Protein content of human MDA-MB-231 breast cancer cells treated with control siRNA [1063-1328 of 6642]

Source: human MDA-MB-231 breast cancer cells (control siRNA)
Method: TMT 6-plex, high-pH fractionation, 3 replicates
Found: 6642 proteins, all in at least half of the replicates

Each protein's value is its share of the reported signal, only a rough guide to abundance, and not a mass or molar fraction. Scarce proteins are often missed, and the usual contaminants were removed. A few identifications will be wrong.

| Rank | Gene | Protein | Share (%) |
| --- | --- | --- | --- |
| 1063 | PGM3 | Phosphoacetylglucosamine mutase | 0.022 |
| 1064 | KIF23 | Kinesin-like protein KIF23 | 0.022 |
| 1065 | PCMT1 | Protein-L-isoaspartate O-methyltransferase | 0.022 |
| 1066 | POLR2B | DNA-directed RNA polymerase II subunit RPB2 | 0.022 |
| 1067 | RAP1B | Ras-related protein Rap-1b | 0.022 |
| 1068 | RPL14 | Large ribosomal subunit protein eL14 | 0.022 |
| 1069 | HMGN1 | Non-histone chromosomal protein HMG-14 | 0.022 |
| 1070 | PXN | Paxillin | 0.022 |
| 1071 | AP1B1 | AP-1 complex subunit beta-1 | 0.022 |
| 1072 | RFC4 | Replication factor C subunit 4 | 0.022 |
| 1073 | PFKM | ATP-dependent 6-phosphofructokinase, muscle type | 0.022 |
| 1074 | OSBP | Oxysterol-binding protein 1 | 0.022 |
| 1075 | GRPEL1 | GrpE protein homolog 1, mitochondrial | 0.022 |
| 1076 | STAT3 | Signal transducer and activator of transcription 3 | 0.022 |
| 1077 | RPL35 | Large ribosomal subunit protein uL29 | 0.022 |
| 1078 | ALDH1B1 | Aldehyde dehydrogenase X, mitochondrial | 0.022 |
| 1079 | ECE1 | Endothelin-converting enzyme 1 | 0.022 |
| 1080 | MAP2K3 | Dual specificity mitogen-activated protein kinase kinase 3 | 0.022 |
| 1081 | SNX2 | Sorting nexin-2 | 0.022 |
| 1082 | PNPT1 | Polyribonucleotide nucleotidyltransferase 1, mitochondrial | 0.022 |
| 1083 | CHCHD3 | MICOS complex subunit MIC19 | 0.022 |
| 1084 | RPL36A | 60S ribosomal protein L36a | 0.022 |
| 1085 | ESYT2 | Extended synaptotagmin-2 | 0.022 |
| 1086 | POR | NADPH--cytochrome P450 reductase | 0.021 |
| 1087 | G3BP2 | Ras GTPase-activating protein-binding protein 2 | 0.021 |
| 1088 | TMX1 | Thioredoxin-related transmembrane protein 1 | 0.021 |
| 1089 | UMPS | Uridine 5'-monophosphate synthase | 0.021 |
| 1090 | UBE2L3 | Ubiquitin-conjugating enzyme E2 L3 | 0.021 |
| 1091 | RNF20 | E3 ubiquitin-protein ligase BRE1A | 0.021 |
| 1092 | ARPC5 | Actin-related protein 2/3 complex subunit 5 | 0.021 |
| 1093 | AP1M1 | AP-1 complex subunit mu-1 | 0.021 |
| 1094 | EDC4 | Enhancer of mRNA-decapping protein 4 | 0.021 |
| 1095 | OSBPL8 | Oxysterol-binding protein-related protein 8 | 0.021 |
| 1096 | UQCRC2 | Cytochrome b-c1 complex subunit 2, mitochondrial | 0.021 |
| 1097 | UGDH | UDP-glucose 6-dehydrogenase | 0.021 |
| 1098 | SDHB | Succinate dehydrogenase [ubiquinone] iron-sulfur subunit, mitochondrial | 0.021 |
| 1099 | DNAJC13 | DnaJ homolog subfamily C member 13 | 0.021 |
| 1100 | MAP4K4 | Mitogen-activated protein kinase kinase kinase kinase 4 | 0.021 |
| 1101 | PRPF31 | U4/U6 small nuclear ribonucleoprotein Prp31 | 0.021 |
| 1102 | LUC7L3 | Cisplatin resistance-associated overexpressed protein, isoform CRA_b | 0.021 |
| 1103 | WDHD1 | WD repeat and HMG-box DNA-binding protein 1 | 0.021 |
| 1104 | GBE1 | 1,4-alpha-glucan-branching enzyme | 0.021 |
| 1105 | FDPS | Farnesyl pyrophosphate synthase | 0.021 |
| 1106 | ZW10 | Centromere/kinetochore protein zw10 homolog | 0.021 |
| 1107 | LRRC47 | Leucine-rich repeat-containing protein 47 | 0.021 |
| 1108 | PPWD1 | Peptidylprolyl isomerase domain and WD repeat-containing protein 1 | 0.021 |
| 1109 | NAA50 | N-alpha-acetyltransferase 50 | 0.021 |
| 1110 | PRKAR1A | cAMP-dependent protein kinase type I-alpha regulatory subunit | 0.021 |
| 1111 | ECHS1 | Enoyl-CoA hydratase, mitochondrial | 0.021 |
| 1112 | RAB18 | Ras-related protein Rab-18 | 0.021 |
| 1113 | GEMIN4 | Gem-associated protein 4 | 0.021 |
| 1114 | SPATS2L | SPATS2-like protein | 0.021 |
| 1115 | SUN1 | SUN domain-containing protein 1 | 0.021 |
| 1116 | TTLL12 | Tubulin--tyrosine ligase-like protein 12 | 0.021 |
| 1117 | FKBP5 | Peptidyl-prolyl cis-trans isomerase FKBP5 | 0.021 |
| 1118 | EPS8L2 | Epidermal growth factor receptor kinase substrate 8-like protein 2 | 0.021 |
| 1119 | BZW2 | eIF5-mimic protein 1 | 0.021 |
| 1120 | NELFB | Negative elongation factor B | 0.021 |
| 1121 | RAB35 | Ras-related protein Rab-35 | 0.021 |
| 1122 | DNAJC8 | DnaJ homolog subfamily C member 8 | 0.021 |
| 1123 | TFG | Protein TFG | 0.021 |
| 1124 | GFM1 | Elongation factor G, mitochondrial | 0.021 |
| 1125 | PPIL1 | Peptidyl-prolyl cis-trans isomerase-like 1 | 0.021 |
| 1126 | HADH | Hydroxyacyl-coenzyme A dehydrogenase, mitochondrial | 0.021 |
| 1127 | PRPF3 | U4/U6 small nuclear ribonucleoprotein Prp3 | 0.021 |
| 1128 | PPP3CA | Protein phosphatase 3 catalytic subunit alpha | 0.021 |
| 1129 | ADGRE5 | Adhesion G protein-coupled receptor E5 | 0.021 |
| 1130 | PSPC1 | Paraspeckle component 1 | 0.021 |
| 1131 | HECTD1 | E3 ubiquitin-protein ligase HECTD1 | 0.021 |
| 1132 | WDR36 | WD repeat-containing protein 36 | 0.021 |
| 1133 | TMEM43 | Transmembrane protein 43 | 0.021 |
| 1134 | ACSL1 | Long-chain-fatty-acid--CoA ligase 1 | 0.021 |
| 1135 | CLASP1 | CLIP-associating protein 1 | 0.021 |
| 1136 | EPS15L1 | Epidermal growth factor receptor substrate 15-like 1 | 0.021 |
| 1137 | EIF3K | Eukaryotic translation initiation factor 3 subunit K | 0.021 |
| 1138 | ANP32B | Acidic leucine-rich nuclear phosphoprotein 32 family member B | 0.021 |
| 1139 | PAPSS2 | Bifunctional 3'-phosphoadenosine 5'-phosphosulfate synthase 2 | 0.021 |
| 1140 | ARFGEF2 | Brefeldin A-inhibited guanine nucleotide-exchange protein 2 | 0.021 |
| 1141 | TSNAX | Translin-associated protein X | 0.021 |
| 1142 | OXSR1 | Serine/threonine-protein kinase OSR1 | 0.02 |
| 1143 | ERCC6L | DNA excision repair protein ERCC-6-like | 0.02 |
| 1144 | U2SURP | U2 snRNP-associated SURP motif-containing protein | 0.02 |
| 1145 | BLMH | Bleomycin hydrolase | 0.02 |
| 1146 | PRC1 | Protein regulator of cytokinesis 1 | 0.02 |
| 1147 | ZMPSTE24 | CAAX prenyl protease 1 homolog | 0.02 |
| 1148 | RASA1 | Ras GTPase-activating protein 1 | 0.02 |
| 1149 | NOC2L | Nucleolar complex protein 2 homolog | 0.02 |
| 1150 | NHP2L1 | NHP2-like protein 1 | 0.02 |
| 1151 | SEC61A1 | Protein transport protein Sec61 subunit alpha isoform 1 | 0.02 |
| 1152 | ARPC4 | Actin-related protein 2/3 complex subunit 4 | 0.02 |
| 1153 | PKN2 | Serine/threonine-protein kinase N2 | 0.02 |
| 1154 | COX4I1 | Cytochrome c oxidase subunit 4 isoform 1, mitochondrial | 0.02 |
| 1155 | CYRIB | CYFIP-related Rac1 interactor B | 0.02 |
| 1156 | SNRPA1 | U2 small nuclear ribonucleoprotein A' | 0.02 |
| 1157 | CTH | Cystathionine gamma-lyase | 0.02 |
| 1158 | PSMD7 | 26S proteasome non-ATPase regulatory subunit 7 | 0.02 |
| 1159 | IGF2BP3 | Insulin-like growth factor 2 mRNA-binding protein 3 | 0.02 |
| 1160 | CHMP4B | Charged multivesicular body protein 4b | 0.02 |
| 1161 | STAG2 | Cohesin subunit SA-2 | 0.02 |
| 1162 | KIFBP | KIF-binding protein | 0.02 |
| 1163 | GCLM | Glutamate--cysteine ligase regulatory subunit | 0.02 |
| 1164 | CLTB | Clathrin light chain B | 0.02 |
| 1165 | CLINT1 | Clathrin interactor 1 | 0.02 |
| 1166 | NANS | N-acetylneuraminate-9-phosphate synthase | 0.02 |
| 1167 | RPS20 | Small ribosomal subunit protein uS10 | 0.02 |
| 1168 | GNAS | Guanine nucleotide-binding protein G(s) subunit alpha isoforms short | 0.02 |
| 1169 | PRDX5 | Peroxiredoxin-5, mitochondrial | 0.02 |
| 1170 | CNN2 | Calponin | 0.02 |
| 1171 | MAP7D1 | MAP7 domain-containing protein 1 | 0.02 |
| 1172 | ROCK2 | Rho-associated protein kinase 2 | 0.02 |
| 1173 | ANP32E | Acidic leucine-rich nuclear phosphoprotein 32 family member E | 0.02 |
| 1174 | TXNL1 | Thioredoxin-like protein 1 | 0.02 |
| 1175 | CARM1 | Histone-arginine methyltransferase CARM1 | 0.02 |
| 1176 | CCDC124 | Coiled-coil domain-containing protein 124 | 0.02 |
| 1177 | CLPX | ATP-dependent clpX-like chaperone, mitochondrial | 0.02 |
| 1178 | PES1 | Pescadillo homolog | 0.02 |
| 1179 | AP1G1 | AP-1 complex subunit gamma-1 | 0.02 |
| 1180 | WDR44 | WD repeat-containing protein 44 | 0.02 |
| 1181 | LRBA | Lipopolysaccharide-responsive and beige-like anchor protein | 0.02 |
| 1182 | DDX27 | Probable ATP-dependent RNA helicase DDX27 | 0.02 |
| 1183 | AGK | Acylglycerol kinase, mitochondrial | 0.02 |
| 1184 | LRPAP1 | Alpha-2-macroglobulin receptor-associated protein | 0.02 |
| 1185 | CUL5 | Cullin-5 | 0.02 |
| 1186 | ENO2 | Gamma-enolase | 0.02 |
| 1187 | WDR43 | WD repeat-containing protein 43 | 0.02 |
| 1188 | RAP1GDS1 | Rap1 GTPase-GDP dissociation stimulator 1 | 0.02 |
| 1189 | SERPINB9 | Serpin B9 | 0.02 |
| 1190 | WDR3 | WD repeat-containing protein 3 | 0.02 |
| 1191 | IDH1 | Isocitrate dehydrogenase [NADP] cytoplasmic | 0.019 |
| 1192 | OTUB1 | Ubiquitin thioesterase OTUB1 | 0.019 |
| 1193 | SYMPK | Symplekin | 0.019 |
| 1194 | EIF4A2 | Eukaryotic initiation factor 4A-II | 0.019 |
| 1195 | CDV3 | Protein CDV3 homolog | 0.019 |
| 1196 | KPNA3 | Importin subunit alpha-4 | 0.019 |
| 1197 | FLOT1 | Flotillin-1 | 0.019 |
| 1198 | TBL3 | Transducin beta-like protein 3 | 0.019 |
| 1199 | AQR | RNA helicase aquarius | 0.019 |
| 1200 | BUB3 | Mitotic checkpoint protein BUB3 | 0.019 |
| 1201 | NOC3L | Nucleolar complex protein 3 homolog | 0.019 |
| 1202 | HP1BP3 | Heterochromatin protein 1-binding protein 3 | 0.019 |
| 1203 | CLASP2 | CLIP-associating protein 2 | 0.019 |
| 1204 | PDXDC1 | Pyridoxal-dependent decarboxylase domain-containing protein 1 | 0.019 |
| 1205 | ARHGAP1 | Rho GTPase-activating protein 1 | 0.019 |
| 1206 | TRIP12 | E3 ubiquitin-protein ligase TRIP12 | 0.019 |
| 1207 | SNW1 | SNW domain-containing protein 1 | 0.019 |
| 1208 | UBR5 | E3 ubiquitin-protein ligase UBR5 | 0.019 |
| 1209 | RFC5 | Replication factor C subunit 5 | 0.019 |
| 1210 | MCCC2 | Methylcrotonoyl-CoA carboxylase beta chain, mitochondrial | 0.019 |
| 1211 | RPS21 | Small ribosomal subunit protein eS21 | 0.019 |
| 1212 | NEDD4L | E3 ubiquitin-protein ligase NEDD4-like | 0.019 |
| 1213 | UBE2K | Ubiquitin-conjugating enzyme E2 K | 0.019 |
| 1214 | RAB8A | Ras-related protein Rab-8A | 0.019 |
| 1215 | ME2 | NAD-dependent malic enzyme, mitochondrial | 0.019 |
| 1216 | HAT1 | Histone acetyltransferase type B catalytic subunit | 0.019 |
| 1217 | KDM1A | Lysine-specific histone demethylase 1A | 0.019 |
| 1218 | ME1 | NADP-dependent malic enzyme | 0.019 |
| 1219 | TCEA1 | Transcription elongation factor A protein 1 | 0.019 |
| 1220 | DLG1 | Disks large homolog 1 | 0.019 |
| 1221 | ICAM1 | Intercellular adhesion molecule 1 | 0.019 |
| 1222 | RPL29 | Large ribosomal subunit protein eL29 | 0.019 |
| 1223 | GBP1 | Guanylate-binding protein 1 | 0.019 |
| 1224 | LSM4 | U6 snRNA-associated Sm-like protein LSm4 | 0.019 |
| 1225 | DHX16 | Pre-mRNA-splicing factor ATP-dependent RNA helicase DHX16 | 0.019 |
| 1226 | CDC73 | Parafibromin | 0.019 |
| 1227 | UBA3 | NEDD8-activating enzyme E1 catalytic subunit | 0.019 |
| 1228 | OGT | UDP-N-acetylglucosamine--peptide N-acetylglucosaminyltransferase 110 kDa subunit | 0.019 |
| 1229 | RAB3GAP1 | Rab3 GTPase-activating protein catalytic subunit | 0.019 |
| 1230 | UQCRFS1 | Cytochrome b-c1 complex subunit Rieske, mitochondrial | 0.019 |
| 1231 | USP24 | Ubiquitin carboxyl-terminal hydrolase 24 | 0.019 |
| 1232 | RRP9 | U3 small nucleolar RNA-interacting protein 2 | 0.019 |
| 1233 | CYC1 | Cytochrome c1, heme protein, mitochondrial | 0.019 |
| 1234 | HINT1 | Adenosine 5'-monophosphoramidase HINT1 | 0.019 |
| 1235 | HTATSF1 | 17S U2 SnRNP complex component HTATSF1 | 0.019 |
| 1236 | PFDN6 | Prefoldin subunit 6 | 0.019 |
| 1237 | PSMD4 | 26S proteasome non-ATPase regulatory subunit 4 | 0.019 |
| 1238 | PUM3 | Pumilio homolog 3 | 0.019 |
| 1239 | SAMM50 | Sorting and assembly machinery component 50 homolog | 0.019 |
| 1240 | RECQL | ATP-dependent DNA helicase Q1 | 0.019 |
| 1241 | GSTM3 | Glutathione S-transferase Mu 3 | 0.019 |
| 1242 | NXF1 | Nuclear RNA export factor 1 | 0.019 |
| 1243 | VRK1 | Serine/threonine-protein kinase VRK1 | 0.019 |
| 1244 | ATP6V1E1 | V-type proton ATPase subunit E 1 | 0.019 |
| 1245 | NUDT5 | ADP-sugar pyrophosphatase | 0.019 |
| 1246 | LCP1 | Plastin-2 | 0.019 |
| 1247 | GGCT | Gamma-glutamylcyclotransferase | 0.019 |
| 1248 | NIT2 | Omega-amidase NIT2 | 0.019 |
| 1249 | DECR1 | 2,4-dienoyl-CoA reductase [(3E)-enoyl-CoA-producing], mitochondrial | 0.018 |
| 1250 | PPP2R4 | Serine/threonine-protein phosphatase 2A activator | 0.018 |
| 1251 | AGO2 | Protein argonaute-2 | 0.018 |
| 1252 | CDC27 | Cell division cycle protein 27 homolog | 0.018 |
| 1253 | ACSL5 | Long-chain-fatty-acid--CoA ligase 5 | 0.018 |
| 1254 | ITGA2 | Integrin alpha-2 | 0.018 |
| 1255 | SAFB2 | Scaffold attachment factor B2 | 0.018 |
| 1256 | ACTL6A | Actin-like protein 6A | 0.018 |
| 1257 | FKBP3 | Peptidyl-prolyl cis-trans isomerase FKBP3 | 0.018 |
| 1258 | GOLGA3 | Golgin subfamily A member 3 | 0.018 |
| 1259 | NDUFS1 | NADH-ubiquinone oxidoreductase 75 kDa subunit, mitochondrial | 0.018 |
| 1260 | POLR2A | DNA-directed RNA polymerase II subunit RPB1 | 0.018 |
| 1261 | CHP1 | Calcineurin B homologous protein 1 | 0.018 |
| 1262 | KNTC1 | Kinetochore-associated protein 1 | 0.018 |
| 1263 | CPT1A | Carnitine O-palmitoyltransferase 1, liver isoform | 0.018 |
| 1264 | LARP4B | La-related protein 4B | 0.018 |
| 1265 | FABP5 | Fatty acid-binding protein 5 | 0.018 |
| 1266 | CAB39 | Calcium-binding protein 39 | 0.018 |
| 1267 | ACAA2 | 3-ketoacyl-CoA thiolase, mitochondrial | 0.018 |
| 1268 | APEH | Acylamino-acid-releasing enzyme | 0.018 |
| 1269 | SH3BGRL3 | SH3 domain-binding glutamic acid-rich-like protein 3 | 0.018 |
| 1270 | FKBP8 | Peptidyl-prolyl cis-trans isomerase FKBP8 | 0.018 |
| 1271 | MICAL2 | [F-actin]-monooxygenase MICAL2 | 0.018 |
| 1272 | SGTA | Small glutamine-rich tetratricopeptide repeat-containing protein alpha | 0.018 |
| 1273 | RCC2 | Protein RCC2 | 0.018 |
| 1274 | HERC4 | Probable E3 ubiquitin-protein ligase HERC4 | 0.018 |
| 1275 | ARMC6 | Armadillo repeat-containing protein 6 | 0.018 |
| 1276 | MRTO4 | mRNA turnover protein 4 homolog | 0.018 |
| 1277 | ITGA6 | Integrin alpha-6 | 0.018 |
| 1278 | DDX19A | ATP-dependent RNA helicase DDX19A | 0.018 |
| 1279 | PRPF4 | U4/U6 small nuclear ribonucleoprotein Prp4 | 0.018 |
| 1280 | SEC13 | Protein SEC13 homolog | 0.018 |
| 1281 | DENR | Density-regulated protein | 0.018 |
| 1282 | PSIP1 | PC4 and SFRS1-interacting protein | 0.018 |
| 1283 | CIT | Citron Rho-interacting kinase | 0.018 |
| 1284 | PTK2 | Focal adhesion kinase 1 | 0.018 |
| 1285 | ARL1 | ADP-ribosylation factor-like protein 1 | 0.018 |
| 1286 | PDLIM7 | PDZ and LIM domain protein 7 | 0.018 |
| 1287 | PDCD5 | Programmed cell death protein 5 | 0.018 |
| 1288 | DNAAF5 | Dynein axonemal assembly factor 5 | 0.018 |
| 1289 | BRIX1 | Ribosome biogenesis protein BRX1 homolog | 0.018 |
| 1290 | RB1 | Retinoblastoma-associated protein | 0.018 |
| 1291 | RPL36 | Large ribosomal subunit protein eL36 | 0.018 |
| 1292 | USP47 | Ubiquitin carboxyl-terminal hydrolase 47 | 0.018 |
| 1293 | RAVER1 | Ribonucleoprotein PTB-binding 1 | 0.018 |
| 1294 | MAN2A1 | Alpha-mannosidase 2 | 0.018 |
| 1295 | SEC63 | Translocation protein SEC63 homolog | 0.018 |
| 1296 | SMARCA4 | SWI/SNF-related matrix-associated actin-dependent regulator of chromatin subfamily A member 4 | 0.018 |
| 1297 | BAG6 | Large proline-rich protein BAG6 | 0.018 |
| 1298 | PEA15 | Astrocytic phosphoprotein PEA-15 | 0.018 |
| 1299 | PDLIM1 | PDZ and LIM domain protein 1 | 0.018 |
| 1300 | UFD1 | Ubiquitin recognition factor in ER-associated degradation protein 1 | 0.018 |
| 1301 | NHERF1 | Na(+)/H(+) exchange regulatory cofactor NHE-RF1 | 0.018 |
| 1302 | LRRC40 | Leucine-rich repeat-containing protein 40 | 0.018 |
| 1303 | PEPD | Xaa-Pro dipeptidase | 0.018 |
| 1304 | AP2A2 | AP-2 complex subunit alpha-2 | 0.018 |
| 1305 | PRKACB | cAMP-dependent protein kinase catalytic subunit beta | 0.018 |
| 1306 | SLTM | SAFB-like transcription modulator | 0.018 |
| 1307 | FARSA | Phenylalanine--tRNA ligase alpha subunit | 0.018 |
| 1308 | PML | Protein PML | 0.018 |
| 1309 | CCDC47 | PAT complex subunit CCDC47 | 0.018 |
| 1310 | DNMBP | Dynamin-binding protein | 0.018 |
| 1311 | TECR | Very-long-chain enoyl-CoA reductase | 0.018 |
| 1312 | SRSF9 | Serine/arginine-rich splicing factor 9 | 0.018 |
| 1313 | RO60 | RNA-binding protein RO60 | 0.018 |
| 1314 | NUP54 | Nucleoporin p54 | 0.017 |
| 1315 | MYDGF | Myeloid-derived growth factor | 0.017 |
| 1316 | TJP1 | Tight junction protein 1 (Zona occludens 1), isoform CRA_a | 0.017 |
| 1317 | SQSTM1 | Sequestosome-1 | 0.017 |
| 1318 | FAM50A | Protein FAM50A | 0.017 |
| 1319 | PALLD | Palladin | 0.017 |
| 1320 | COPE | Coatomer subunit epsilon | 0.017 |
| 1321 | LARP7 | La-related protein 7 | 0.017 |
| 1322 | FRYL | Protein furry homolog-like | 0.017 |
| 1323 | TARDBP | TAR DNA-binding protein 43 | 0.017 |
| 1324 | RCN2 | Reticulocalbin-2 | 0.017 |
| 1325 | IPO11 | Importin-11 | 0.017 |
| 1326 | UCHL3 | Ubiquitin carboxyl-terminal hydrolase isozyme L3 | 0.017 |
| 1327 | UBQLN1 | Ubiquilin-1 | 0.017 |
| 1328 | CSRP1 | Cysteine and glycine-rich protein 1 | 0.017 |